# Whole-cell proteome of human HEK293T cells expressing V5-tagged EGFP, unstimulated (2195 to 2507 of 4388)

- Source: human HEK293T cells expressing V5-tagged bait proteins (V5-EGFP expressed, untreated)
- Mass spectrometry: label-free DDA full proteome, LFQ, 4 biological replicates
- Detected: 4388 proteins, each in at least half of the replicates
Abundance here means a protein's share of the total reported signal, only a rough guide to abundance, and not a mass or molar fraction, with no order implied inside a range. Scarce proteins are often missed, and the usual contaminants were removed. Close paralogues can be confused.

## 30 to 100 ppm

| symbol | protein |
| --- | --- |
| ABCB10 | ATP-binding cassette sub-family B member 10, mitochondrial |
| ACAA1 | 3-ketoacyl-CoA thiolase, peroxisomal |
| ADISSP | Adipose-secreted signaling protein |
| AK3 | GTP:AMP phosphotransferase AK3, mitochondrial |
| AKAP17A | A-kinase anchor protein 17A |
| AKAP8 | A-kinase anchor protein 8 |
| ALG6 | Dolichyl pyrophosphate Man9GlcNAc2 alpha-1,3-glucosyltransferase |
| ALG8 | Dolichyl pyrophosphate Glc1Man9GlcNAc2 alpha-1,3-glucosyltransferase |
| ALKBH5 | RNA demethylase ALKBH5 |
| ANAPC1 | Anaphase-promoting complex subunit 1 |
| ANKLE2 | Ankyrin repeat and LEM domain-containing protein 2 |
| ARF6 | ADP-ribosylation factor 6 |
| ARFIP1 | Arfaptin-1 |
| ARHGEF2 | Rho guanine nucleotide exchange factor 2 |
| ARL2 | ADP-ribosylation factor-like protein 2 |
| ARMC6 | Armadillo repeat-containing protein 6 |
| ARMT1 | Damage-control phosphatase ARMT1 |
| ASPH | Aspartyl/asparaginyl beta-hydroxylase |
| ATAD3B | ATPase family AAA domain-containing protein 3B |
| ATG3 | Ubiquitin-like-conjugating enzyme ATG3 |
| ATP6V1C1 | V-type proton ATPase subunit C 1 |
| ATXN2 | Ataxin-2 |
| AUP1 | Lipid droplet-regulating VLDL assembly factor AUP1 |
| BABAM2 | BRISC and BRCA1-A complex member 2 |
| BAG2 | BAG family molecular chaperone regulator 2 |
| BCAT2 | Branched-chain-amino-acid aminotransferase, mitochondrial |
| BCKDHA | 2-oxoisovalerate dehydrogenase subunit alpha, mitochondrial |
| BCS1L | Mitochondrial chaperone BCS1 |
| BNIP1 | Vesicle transport protein SEC20 |
| BRI3BP | BRI3-binding protein |
| BROX | BRO1 domain-containing protein BROX |
| BTAF1 | TATA-binding protein-associated factor 172 |
| C9orf78 | Splicing factor C9orf78 |
| CAPN2 | Calpain-2 catalytic subunit |
| CCDC12 | Coiled-coil domain-containing protein 12 |
| CCDC137 | Coiled-coil domain-containing protein 137 |
| CCDC43 | Coiled-coil domain-containing protein 43 |
| CCNB1 | G2/mitotic-specific cyclin-B1 |
| CD2AP | CD2-associated protein |
| CDIPT | CDP-diacylglycerol--inositol 3-phosphatidyltransferase |
| CDK9 | Cyclin-dependent kinase 9 |
| CDS2 | Phosphatidate cytidylyltransferase 2 |
| CENPF | Centromere protein F |
| CETN2 | Centrin-2 |
| CHD1L | Chromodomain-helicase-DNA-binding protein 1-like |
| CHLSN | Protein cholesin |
| CHP1 | Calcineurin B homologous protein 1 |
| CKS1B | Cyclin-dependent kinases regulatory subunit 1 |
| CLASP1 | CLIP-associating protein 1 |
| CLGN | Calmegin |
| CLTB | Clathrin light chain B |
| CNOT2 | CCR4-NOT transcription complex subunit 2 |
| COQ8A | Atypical kinase COQ8A, mitochondrial |
| CORO1B | Coronin-1B |
| COTL1 | Coactosin-like protein |
| CPD | Carboxypeptidase D |
| CSK | Tyrosine-protein kinase CSK |
| CSNK1E | Casein kinase I isoform epsilon |
| CSRP2 | Cysteine and glycine-rich protein 2 |
| CTBP1 | C-terminal-binding protein 1 |
| CTCF | Transcriptional repressor CTCF |
| CTDP1 | RNA polymerase II subunit A C-terminal domain phosphatase |
| CTDSPL2 | CTD small phosphatase-like protein 2 |
| CUL5 | Cullin-5 |
| CZIB | CXXC motif containing zinc binding protein |
| DCAF1 | DDB1- and CUL4-associated factor 1 |
| DCAF7 | DDB1- and CUL4-associated factor 7 |
| DCUN1D5 | DCN1-like protein 5 |
| DDAH1 | N(G),N(G)-dimethylarginine dimethylaminohydrolase 1 |
| DDX31 | ATP-dependent DNA helicase DDX31 |
| DECR1 | 2,4-dienoyl-CoA reductase [(3E)-enoyl-CoA-producing], mitochondrial |
| DHRS4/DHRS4L2 | Dehydrogenase/reductase SDR family member 4 |
| DHRS7 | Dehydrogenase/reductase SDR family member 7 |
| DHX33 | ATP-dependent RNA helicase DHX33 |
| DNAJC13 | DnaJ homolog subfamily C member 13 |
| DPM3 | Dolichol-phosphate mannosyltransferase subunit 3 |
| DR1 | Protein Dr1 |
| DUSP3 | Dual specificity protein phosphatase 3 |
| EEFSEC | Selenocysteine-specific elongation factor |
| EHD4 | EH domain-containing protein 4 |
| EIF4A2 | Eukaryotic initiation factor 4A-II |
| ELOA | Elongin-A |
| ELP2 | Elongator complex protein 2 |
| ENY2 | Transcription and mRNA export factor ENY2 |
| EP400 | E1A-binding protein p400 |
| ERAL1 | GTPase Era, mitochondrial |
| FAHD1 | Oxaloacetate tautomerase FAHD1, mitochondrial |
| FASTKD2 | FAST kinase domain-containing protein 2, mitochondrial |
| FECH | Ferrochelatase, mitochondrial |
| FN3KRP | Ketosamine-3-kinase |
| FNDC3A | Fibronectin type-III domain-containing protein 3A |
| GBA1 | Lysosomal acid glucosylceramidase |
| GEMIN2 | Gem-associated protein 2 |
| GHITM | Growth hormone-inducible transmembrane protein |
| GINS3 | DNA replication complex GINS protein PSF3 |
| GIPC1 | PDZ domain-containing protein GIPC1 |
| GLE1 | mRNA export factor GLE1 |
| GLMN | Glomulin |
| GMDS | GDP-mannose 4,6 dehydratase |
| GMFB | Glia maturation factor beta |
| GMPPB | Mannose-1-phosphate guanylyltransferase catalytic subunit beta |
| GNAI3 | Guanine nucleotide-binding protein G(i) subunit alpha-3 |
| GNL1 | Guanine nucleotide-binding protein-like 1 |
| GNS | N-acetylglucosamine-6-sulfatase |
| GOLGA2 | Golgin subfamily A member 2 |
| GSS | Glutathione synthetase |
| HEBP1 | Heme-binding protein 1 |
| HEBP2 | Heme-binding protein 2 |
| HIKESHI | Protein Hikeshi |
| HLTF | Helicase-like transcription factor |
| HSD17B11 | Estradiol 17-beta-dehydrogenase 11 |
| IFT27 | Intraflagellar transport protein 27 homolog |
| INA | Alpha-internexin |
| INTS13 | Integrator complex subunit 13 |
| INTS14 | Integrator complex subunit 14 |
| INTS7 | Integrator complex subunit 7 |
| IST1 | IST1 homolog |
| ITGB1 | Integrin beta-1 |
| KDM2A | Lysine-specific demethylase 2A |
| KIF1A | Kinesin-like protein KIF1A |
| KIF20A | Kinesin-like protein KIF20A |
| KIF23 | Kinesin-like protein KIF23 |
| KLC2 | Kinesin light chain 2 |
| KMT2A | Histone-lysine N-methyltransferase 2A |
| KYAT3 | Kynurenine--oxoglutarate transaminase 3 |
| LACTB2 | Endoribonuclease LACTB2 |
| LEMD3 | Inner nuclear membrane protein Man1 |
| LIG1 | DNA ligase 1 |
| LLPH | Protein LLP homolog |
| LSM1 | U6 snRNA-associated Sm-like protein LSm1 |
| LZTFL1 | Leucine zipper transcription factor-like protein 1 |
| MALSU1 | Mitochondrial assembly of ribosomal large subunit protein 1 |
| MAP2K1 | Dual specificity mitogen-activated protein kinase kinase 1 |
| MARK2 | Serine/threonine-protein kinase MARK2 |
| MAX | Protein max |
| MBNL1 | Muscleblind-like protein 1 |
| MCFD2 | Multiple coagulation factor deficiency protein 2 |
| MED1 | Mediator of RNA polymerase II transcription subunit 1 |
| MIX23 | Protein MIX23 |
| MRPL14 | Large ribosomal subunit protein uL14m |
| MRPL18 | Large ribosomal subunit protein uL18m |
| MRPL22 | Large ribosomal subunit protein uL22m |
| MRPL28 | Large ribosomal subunit protein bL28m |
| MRPL41 | Large ribosomal subunit protein mL41 |
| MRPL53 | Large ribosomal subunit protein mL53 |
| MRPS10 | Small ribosomal subunit protein uS10m |
| MRPS30 | Large ribosomal subunit protein mL65 |
| MSH3 | DNA mismatch repair protein Msh3 |
| MTARC1 | Mitochondrial amidoxime-reducing component 1 |
| MTCH1 | Mitochondrial carrier homolog 1 |
| MYCBP2 | E3 ubiquitin-protein ligase MYCBP2 |
| MYEF2 | Myelin expression factor 2 |
| MYO5A | Unconventional myosin-Va |
| NBN | Nibrin |
| NDRG1 | Protein NDRG1 |
| NDUFB11 | NADH dehydrogenase [ubiquinone] 1 beta subcomplex subunit 11, mitochondrial |
| NDUFB3 | NADH dehydrogenase [ubiquinone] 1 beta subcomplex subunit 3 |
| NDUFB4 | NADH dehydrogenase [ubiquinone] 1 beta subcomplex subunit 4 |
| NDUFB9 | NADH dehydrogenase [ubiquinone] 1 beta subcomplex subunit 9 |
| NDUFS4 | NADH dehydrogenase [ubiquinone] iron-sulfur protein 4, mitochondrial |
| NDUFV2 | NADH dehydrogenase [ubiquinone] flavoprotein 2, mitochondrial |
| NELFA | Negative elongation factor A |
| NIF3L1 | NIF3-like protein 1 |
| NME4 | Nucleoside diphosphate kinase, mitochondrial |
| NOB1 | RNA-binding protein NOB1 |
| NOP53 | Ribosome biogenesis protein NOP53 |
| NOSIP | Nitric oxide synthase-interacting protein |
| NRAS | GTPase NRas |
| NSD2 | Histone-lysine N-methyltransferase NSD2 |
| NTMT1 | N-terminal Xaa-Pro-Lys N-methyltransferase 1 |
| OGFOD1 | Prolyl 3-hydroxylase OGFOD1 |
| OSBPL11 | Oxysterol-binding protein-related protein 11 |
| OSBPL8 | Oxysterol-binding protein-related protein 8 |
| OSBPL9 | Oxysterol-binding protein-related protein 9 |
| PAXBP1 | PAX3- and PAX7-binding protein 1 |
| PCID2 | PCI domain-containing protein 2 |
| PDXP | Chronophin |
| PEA15 | Astrocytic phosphoprotein PEA-15 |
| PEF1 | Peflin |
| PEX14 | Peroxisomal membrane protein PEX14 |
| PEX19 | Peroxisomal biogenesis factor 19 |
| PGP | Glycerol-3-phosphate phosphatase |
| PI4KA | Phosphatidylinositol 4-kinase alpha |
| PLOD2 | Procollagen-lysine,2-oxoglutarate 5-dioxygenase 2 |
| POLA2 | DNA polymerase alpha subunit B |
| POLR1G | DNA-directed RNA polymerase I subunit RPA34 |
| POLR3B | DNA-directed RNA polymerase III subunit RPC2 |
| POLRMT | DNA-directed RNA polymerase, mitochondrial |
| PPFIA1 | Liprin-alpha-1 |
| PPHLN1 | Periphilin-1 |
| PPIE | Peptidyl-prolyl cis-trans isomerase E |
| PPP1R2/PPP1R2B | Protein phosphatase inhibitor 2 |
| PPP2R1B | Serine/threonine-protein phosphatase 2A 65 kDa regulatory subunit A beta isoform |
| PPP2R5D | Serine/threonine-protein phosphatase 2A 56 kDa regulatory subunit delta isoform |
| PPP4C | Serine/threonine-protein phosphatase 4 catalytic subunit |
| PPP4R2 | Serine/threonine-protein phosphatase 4 regulatory subunit 2 |
| PPP4R3A | Serine/threonine-protein phosphatase 4 regulatory subunit 3A |
| PPP6R1 | Serine/threonine-protein phosphatase 6 regulatory subunit 1 |
| PPT1 | Palmitoyl-protein thioesterase 1 |
| PRCC | Proline-rich protein PRCC |
| PREB | Guanine nucleotide-exchange factor SEC12 |
| PRKACA | cAMP-dependent protein kinase catalytic subunit alpha |
| PRKRA | Interferon-inducible double-stranded RNA-dependent protein kinase activator A |
| PRMT3 | Protein arginine N-methyltransferase 3 |
| PRORP | Mitochondrial ribonuclease P catalytic subunit |
| PRPS2 | Ribose-phosphate pyrophosphokinase 2 |
| PSMD9 | 26S proteasome non-ATPase regulatory subunit 9 |
| PSMG2 | Proteasome assembly chaperone 2 |
| PSPH | Phosphoserine phosphatase |
| PTBP2 | Polypyrimidine tract-binding protein 2 |
| PTPRF | Receptor-type tyrosine-protein phosphatase F |
| PTRHD1 | Putative peptidyl-tRNA hydrolase PTRHD1 |
| PUS1 | Pseudouridylate synthase 1 homolog |
| PYCR3 | Pyrroline-5-carboxylate reductase 3 |
| QKI | KH domain-containing RNA-binding protein QKI |
| QRICH1 | Transcriptional regulator QRICH1 |
| RAB9A | Ras-related protein Rab-9A |
| RABGGTB | Geranylgeranyl transferase type-2 subunit beta |
| RABL6 | Rab-like protein 6 |
| RAD23A | UV excision repair protein RAD23 homolog A |
| RADX | RPA-related protein RADX |
| RAI14 | Ankycorbin |
| RAP1GDS1 | Rap1 GTPase-GDP dissociation stimulator 1 |
| RAP2C | Ras-related protein Rap-2c |
| RBBP5 | Retinoblastoma-binding protein 5 |
| RBM19 | Probable RNA-binding protein 19 |
| RCOR1 | REST corepressor 1 |
| RDH14 | Retinol dehydrogenase 14 |
| RELA | Transcription factor p65 |
| RFT1 | Man(5)GlcNAc(2)-PP-dolichol translocation protein RFT1 |
| RIC8A | Chaperone Ric-8A |
| RMDN3 | Regulator of microtubule dynamics protein 3 |
| RNASEH2A | Ribonuclease H2 subunit A |
| ROCK2 | Rho-associated protein kinase 2 |
| RPE | Ribulose-phosphate 3-epimerase |
| RPL36A | Large ribosomal subunit protein eL42 |
| RRAS2 | Ras-related protein R-Ras2 |
| RSU1 | Ras suppressor protein 1 |
| S100A13 | Protein S100-A13 |
| SARS2 | Serine--tRNA ligase, mitochondrial |
| SCD | Stearoyl-CoA desaturase |
| SCO2 | Protein SCO2 homolog, mitochondrial |
| SCRN1 | Secernin-1 |
| SDCBP | Syntenin-1 |
| SDE2 | Splicing regulator SDE2 |
| SDF2L1 | Stromal cell-derived factor 2-like protein 1 |
| SEC16A | Protein transport protein Sec16A |
| SEC23B | Protein transport protein Sec23B |
| SH3GLB1 | Endophilin-B1 |
| SLC7A1 | High affinity cationic amino acid transporter 1 |
| SMNDC1 | Survival of motor neuron-related-splicing factor 30 |
| SNAP23 | Synaptosomal-associated protein 23 |
| SNRPC | U1 small nuclear ribonucleoprotein C |
| SNX1 | Sorting nexin-1 |
| SNX27 | Sorting nexin-27 |
| SNX6 | Sorting nexin-6 |
| SPR | Sepiapterin reductase |
| SPTBN2 | Spectrin beta chain, non-erythrocytic 2 |
| SREK1 | Splicing regulatory glutamine/lysine-rich protein 1 |
| STAT3 | Signal transducer and activator of transcription 3 |
| STRN | Striatin |
| STX18 | Syntaxin-18 |
| STX5 | Syntaxin-5 |
| STX8 | Syntaxin-8 |
| SYNGR2 | Synaptogyrin-2 |
| TASOR | Protein TASOR |
| TBL1XR1 | F-box-like/WD repeat-containing protein TBL1XR1 |
| TCEAL4 | Transcription elongation factor A protein-like 4 |
| TES | Testin |
| TEX264 | Testis-expressed protein 264 |
| THUMPD3 | tRNA (guanine(6)-N(2))-methyltransferase THUMP3 |
| TIA1 | Cytotoxic granule associated RNA binding protein TIA1 |
| TIMM9 | Mitochondrial import inner membrane translocase subunit Tim9 |
| TKFC | Triokinase/FMN cyclase |
| TMED4 | Transmembrane emp24 domain-containing protein 4 |
| TMEM205 | Transmembrane protein 205 |
| TMEM209 | Transmembrane protein 209 |
| TMEM256 | Transmembrane protein 256 |
| TMEM263 | Transmembrane protein 263 |
| TMOD3 | Tropomodulin-3 |
| TMX3 | Protein disulfide-isomerase TMX3 |
| TRAPPC3 | Trafficking protein particle complex subunit 3 |
| TRIM24 | Transcription intermediary factor 1-alpha |
| TRIR | Telomerase RNA component interacting RNase |
| TRMT1 | tRNA (guanine(26)-N(2))-dimethyltransferase |
| TTC1 | Tetratricopeptide repeat protein 1 |
| TUBB4A | Tubulin beta-4A chain |
| TXN2 | Thioredoxin, mitochondrial |
| UBA3 | NEDD8-activating enzyme E1 catalytic subunit |
| UBA5 | Ubiquitin-like modifier-activating enzyme 5 |
| UBE2T | Ubiquitin-conjugating enzyme E2 T |
| UBE2V1 | Ubiquitin-conjugating enzyme E2 variant 1 |
| UBR5 | E3 ubiquitin-protein ligase UBR5 |
| UBXN7 | UBX domain-containing protein 7 |
| UGDH | UDP-glucose 6-dehydrogenase |
| USP15 | Ubiquitin carboxyl-terminal hydrolase 15 |
| USP19 | Ubiquitin carboxyl-terminal hydrolase 19 |
| USP36 | Ubiquitin carboxyl-terminal hydrolase 36 |
| VAMP3 | Vesicle-associated membrane protein 3 |
| VPS25 | Vacuolar protein-sorting-associated protein 25 |
| VPS45 | Vacuolar protein sorting-associated protein 45 |
| WAPL | Wings apart-like protein homolog |
| WBP2 | WW domain-binding protein 2 |
| WDR48 | WD repeat-containing protein 48 |
| WNK1 | Serine/threonine-protein kinase WNK1 |
| XPC | DNA repair protein complementing XP-C cells |
| XRCC1 | DNA repair protein XRCC1 |
| YEATS4 | YEATS domain-containing protein 4 |
| ZC3H13 | Zinc finger CCCH domain-containing protein 13 |
| ZC3HC1 | Zinc finger C3HC-type protein 1 |
| ZNF24 | Zinc finger protein 24 |
| ZNF598 | E3 ubiquitin-protein ligase ZNF598 |
| ZPR1 | Zinc finger protein ZPR1 |